Polar metabolites in human proximal small-intestinal contents sampled by ingestible capsule (HILIC negative mode)

Healthy adult volunteers swallowed passive sampling capsules after lunch or dinner during their normal daily diet. This capsule type has an enteric coating that dissolves at pH 5.5, so it opens and draws in luminal fluid soon after it leaves the stomach, in the proximal small intestine. Capsules were recovered from stool, and the centrifuged fluid was analysed by hydrophilic-interaction LC-MS in negative ion mode.

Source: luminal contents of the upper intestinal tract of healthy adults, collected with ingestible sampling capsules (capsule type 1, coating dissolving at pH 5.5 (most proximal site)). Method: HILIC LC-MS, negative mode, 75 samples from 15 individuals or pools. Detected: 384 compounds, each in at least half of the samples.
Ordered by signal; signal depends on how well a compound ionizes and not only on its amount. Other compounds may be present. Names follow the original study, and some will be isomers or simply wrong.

* Glutamic acid
* Methylsuccinic acid
* Threonine
* Glutamine
* Homoserine
* 1,7-Dimethyluric acid
* Serine
* Histidine
* Uracil
* Arginine
* Citrulline
* N-Methylvaline or Leucine or Norleucine
* Val-Ser
* Ile-Ser
* Val-Leu
* 3-(3-Hydroxyphenyl)propionic acid
* Tagatose
* Ile-Leu
* Ser-Val
* Galactose
* Taurine
* Uridine
* Ala-Ala
* Hypoxanthine
* Thr-Thr
* Glyceraldehyde
* Pantothenic acid
* 2-Hydroxy-4-methylpentanoic acid
* Tryptophan
* Azelaic acid
* Allantoin
* Val-Glu
* Glycyl-Valine
* Ile-Val
* Lysine
* Alanine
* Thr-Ser
* Adipic acid
* N-Acetylmethionine
* Valyl-Valine
* Val-Asp
* Aspartic acid
* Ala-Thr
* Sorbose
* 4-Methyl-2-oxovaleric acid
* Gln-Val
* Ala-Ser
* Gly-Thr
* Xanthosine  detected in 74 of 75
* 3-Methyladipic acid
* Orotic acid
* Adenine
* Ala-Pro
* 2-Ketogluconic acid
* Dehydroepiandrosterone sulfate
* Eicosatrienoic acid  detected in 72 of 75
* 3-Hydroxypropanoic acid
* FA 22:4  detected in 72 of 75
* Citraconic acid
* Pro-Ser
* 3-Hydroxyvaleric acid
* Benzoic acid
* Hippuric acid
* Ser-Glu
* Gly-Glu
* Pseudouridine
* Sebacic acid
* 3,4-Dihydroxyhydrocinnamic acid
* Methionine
* Suberic acid
* Glu-Val
* Methionine sulfoxide
* Ile-Gln
* Carnosine
* Thr-Ala
* Thymidine
* Ser-Ser  detected in 73 of 75
* Gly-Gly
* 2-Oxindole-3-acetic acid
* Pyruvic acid
* 2-Hydroxy-2-methylbutyric acid
* Val-Gln
* Gly-Ser
* Glu-Thr
* Tyr-Ile
* 1-Methyluric acid
* Ethyl sulfate
* Pimelic acid
* Ser-Gly
* Ala-Ala-Ala
* Salicylic acid
* Theophylline
* 3-Phenyllactic acid
* N-Acetylvaline
* 2-Hydroxyquinoline
* Gln-Ser
* Traumatic acid
* N-Acetylglucosamine  detected in 73 of 75
* 2,6-Dihydroxybenzoic acid
* Isoleucyl-Phenylalanine
* Gly-Asp
* Dodecanedioic acid
* Ser-Asn
* Gln-Asp
* Asp-Val
* Ala-Asn
* Phenylacetylglutamine  detected in 69 of 75
* 2-Ketoisovaleric acid
* Glu-Pro  detected in 74 of 75
* Thr-Asp
* Glu-Ser
* Cystine  detected in 74 of 75
* Inosine
* Ser-Leu
* gamma-Glutamylleucine
* Asn-Pro  detected in 74 of 75
* Gln-Thr
* N-Acetylgalactosaminitol
* Indolelactic acid  detected in 74 of 75
* Catechol
* Hexosamine  detected in 74 of 75
* Ser-Gln
* Phe-Leu
* Sugar acid
* His-Thr
* Leu-Thr
* 6-Hydroxycaproic acid
* Asparaginyl-Valine
* 2'-Deoxyuridine  detected in 74 of 75
* Thr-Gln
* Dihydroferulic acid
* Gly-Asn
* 3-Methyl-2-oxovaleric acid
* Acetylsalicylic acid
* Valyl-Asparagine
* Monosaccharide
* Ala-Leu
* Arabitol
* Tryptophyl-Leucine
* Lys-Pro
* 4-Hydroxybenzoic acid
* Ile-Asn
* Glu-Leu
* N-Acetylglycine
* Ile-Asp
* Phenylpyruvic acid
* Gln-Gly
* Ferulic acid
* Sugar alcohol
* Caffeic acid
* N-Acetylhistidine
* Methionyl-Valine
* Valyl-proline  detected in 74 of 75
* Pro-Ala
* 2-Deoxyribose
* Glutaminyl-Glutamic acid
* 1,3,7-Trimethyluric acid
* 4-Pyridoxic acid
* Trp-Val
* Ala-Gln
* Ribose
* Met-Ile
* Asparaginyl-Alanine
* Thr-Phe  detected in 74 of 75
* Ser-Gly-Ser
* Isovalerylglycine
* Undecanedioic acid
* Phloroglucinol carboxaldehyde
* Glu-Gln
* Gentisic acid
* N-Acetylalanine
* Pro-Glu
* Lys-Val
* Pro-Phe
* Asp-Pro
* Gln-Pro
* Sucrose
* Glu-Asn
* Asn-Gln
* N-Isobutyrylglycine
* 3-Hydroxy-3-methylglutaric acid
* Phe-Val
* Gln-Gln
* 16-Hydroxyhexadecanoic acid
* 2-Propylglutaric acid
* Gly-Tyr
* Guanosine  detected in 74 of 75
* 4-Ketopimelic acid
* Lactose
* His-Pro  detected in 74 of 75
* Asn-Asn  detected in 74 of 75
* 4-Hydroxyphenylacetic acid
* N-Acetylhistamine
* Gly-Gly-Gly
* Thr-Gly-Thr
* Tyr-Thr
* Ser-Met
* N-Acetylglucosaminylasparagine  detected in 74 of 75
* 3-Hydroxyoctanoic acid
* 2,3-Dihydroxybenzoic acid
* Thr-His  detected in 72 of 75
* N-Acetylmannosamine
* Glu-Asp
* Thr-Val-Leu
* Isoleucyl-Tyrosine
* 4-Hydroxyphenyllactic acid  detected in 74 of 75
* Homogentisic acid
* Tyr-Pro  detected in 71 of 75
* Prolylglycine
* Leu-Asp
* Galacto-N-biose  detected in 69 of 75
* Gly-His  detected in 73 of 75
* Ile-Trp
* Val-His
* Gly-Met
* His-Gly
* Phe-Thr
* Guanine  detected in 74 of 75
* Val-Tyr
* LPE 16:0
* Fucitol
* 9,10-Dihydroxy-12Z-octadecenoic acid
* 3-Hydroxy-4-methoxybenzoic acid
* Gly-Lys
* Disaccharide  detected in 74 of 75
* Indoxyl sulfate  detected in 52 of 75
* Tyrosyl-Valine
* Asn-Asp
* Pro-Asp  detected in 74 of 75
* Ser-Tyr
* Leu-Lys
* Tyr-Asp  detected in 74 of 75
* 3,4-Dihydroxybenzoic acid
* Anserine  detected in 70 of 75
* Trp-Pro  detected in 68 of 75
* Lys-Asp
* 1,3-Cyclohexanedione
* Thr-Lys
* Leu-His
* Proline
* N-Acetylneuraminic acid
* Arginyl-proline  detected in 73 of 75
* Ser-Lys
* 4-Acetylbutyric acid
* Asp-Phe  detected in 74 of 75
* Lys-Ala
* Glu-Phe
* Asn-Ile
* 2-Hydroxy-5-methoxybenzoic acid
* Phloroglucinolcarboxylic acid
* Asp-Glu
* 5-Hydroxyisophthalic acid
* N-Acetyltyrosine  detected in 73 of 75
* Trp-Gly  detected in 74 of 75
* Sulfoacetic acid
* N-Acetylgalactosamine 4-sulfate  detected in 73 of 75
* Lys-Leu  detected in 74 of 75
* Ser-His  detected in 74 of 75
* 2-Hydroxyhippuric acid
* 2-Hydroxyphenylacetic acid
* Glu-Lys
* 5-Hydroxytryptophan  detected in 72 of 75
* Ornithine  detected in 74 of 75
* 3,5-Dihydroxy-4-methylbenzoic acid
* Leucyl-Tyrosine
* 4-Hydroxyhippuric acid
* Val-Lys
* Vanillin
* 3,4-Dihydroxyphenylglycol
* Glu-His  detected in 72 of 75
* Tridecanedioic acid
* 3,4-Dihydroxyphenylacetic acid
* CMPF
* 2'-O-Methyluridine  detected in 70 of 75
* Sinapic acid  detected in 70 of 75
* Histidyl-Alanine  detected in 74 of 75
* Ethylmalonic acid
* His-Asn  detected in 74 of 75
* p-Anisic acid
* Asp-Gln  detected in 71 of 75
* Gln-Leu
* Raffinose  detected in 68 of 75
* 3-Methylcatechol
* Pro-Asn  detected in 72 of 75
* Met-Thr
* 4-Hydroxy-6-methyl-2-pyrone
* His-Glu  detected in 68 of 75
* Phe-Asp  detected in 73 of 75
* Thr-Tyr  detected in 74 of 75
* Kynurenic acid  detected in 71 of 75
* Val-Gly-Val
* Glu-Gly-Glu
* Gln-Met
* Asp-Asp  detected in 71 of 75
* Galactinol  detected in 71 of 75
* Ala-Trp  detected in 74 of 75
* 1-Methylpseudouridine  detected in 72 of 75
* 2-Isopropylmalic acid
* Phenylacetylglycine
* Phe-Met
* N-Cinnamoylglycine  detected in 68 of 75
* Tetradecanedioic acid
* Met-Glu
* S-Sulfocysteine  detected in 68 of 75
* Syringic acid  detected in 73 of 75
* Phe-Asn  detected in 72 of 75
* Phe-Phe
* Isocitric acid lactone
* Gly-Arg  detected in 72 of 75
* Ala-Gly-Ala
* Alanyltyrosine
* Asp-Asn  detected in 69 of 75
* Lys-Gln
* Homovanillic acid
* Met-Ser
* 5-Methyluridine  detected in 66 of 75
* N-Acetyl-N-formyl-5-methoxykynurenamine  detected in 64 of 75
* 4-Hydroxyphenylpyruvic acid
* Trisaccharide  detected in 70 of 75
* 3-Methoxy-4-hydroxyphenylglycol sulfate  detected in 51 of 75
* Gulonic acid 1,4-lactone  detected in 70 of 75
* 4-Methylumbelliferyl sulfate  detected in 62 of 75
* Ethyl beta-glucuronide
* Quercetin  detected in 66 of 75
* Asn-Met
* Met-Asp  detected in 74 of 75
* Epicatechin  detected in 70 of 75
* Xylitol
* gamma-Glutamylglutamic acid
* Cytidine  detected in 72 of 75
* Linoleic acid  detected in 71 of 75
* Asp-Trp  detected in 65 of 75
* cGMP  detected in 62 of 75
* Prostaglandin E1  detected in 67 of 75
* Hexadecanedioic acid
* Tyr-Asn  detected in 68 of 75
* Aspartyl-threonine  detected in 74 of 75
* N-Acetylaspartylglutamic acid  detected in 61 of 75
* Genistein  detected in 62 of 75
* Daidzein  detected in 73 of 75
* Methyl gallate
* Naringenin  detected in 69 of 75
* Indole-3-carboxylic acid  detected in 70 of 75
* 3-Methylhistidine  detected in 62 of 75
* Caftaric acid  detected in 63 of 75
* Isorhamnetin  detected in 61 of 75
* Neochlorogenic acid  detected in 67 of 75
* Androsterone glucuronide  detected in 50 of 75
* 3-O-Methylgallic acid
* delta-Hydroxylysine  detected in 61 of 75
* 7-Hydroxycoumarin sulfate  detected in 42 of 75
* LPE 18:1  detected in 70 of 75
* Cysteic acid
* 4-Methylcatechol  detected in 64 of 75
* 5-Hydroxyindole-3-acetic acid  detected in 64 of 75
* LPC 16:1  detected in 39 of 75
* Acetaminophen sulfate  detected in 48 of 75
* Scopoletin
* Purine  detected in 74 of 75
* LPE 18:2  detected in 68 of 75
* Glucosamine 6-sulfate  detected in 52 of 75
* Asp-Arg  detected in 71 of 75
* N-Acetylglutamic acid  detected in 61 of 75
* Arg-Glu  detected in 67 of 75
* 1-Hydroxy-2-naphthoic acid  detected in 46 of 75
* 2,6-Diaminopimelic acid  detected in 65 of 75
* Homovanillic acid sulfate  detected in 50 of 75
* 2'-Deoxycytidine  detected in 62 of 75
* Secoisolariciresinol
* Tenofovir  detected in 66 of 75
* Tetrasaccharide  detected in 49 of 75
* Asp-Gly-Asp  detected in 68 of 75
* Uric acid  detected in 43 of 75
* LPE 14:0  detected in 50 of 75
* Resveratrol 3-O-sulfate  detected in 40 of 75
* N-Acetylaspartic acid  detected in 61 of 75
* 3,4-Dimethoxyphenol  detected in 61 of 75
* Phloretin  detected in 52 of 75
* Ala-Met  detected in 70 of 75
* Cordycepin  detected in 38 of 75
* Dihydro-4,4-dimethyl-2,3-furandione
* 5-Aminoimidazole-4-carboxamide  detected in 45 of 75
* Carboxyibuprofen  detected in 43 of 75
* 3-Hydroxymyristic acid  detected in 56 of 75

Free amino acids such as glutamate, threonine and glutamine, together with many dipeptides, lie near the top, as expected for contents where dietary protein is still being digested. Diet-derived compounds also appear, including the caffeine metabolite 1,7-dimethyluric acid. The samples come from 15 individuals, so the replicates are not independent people.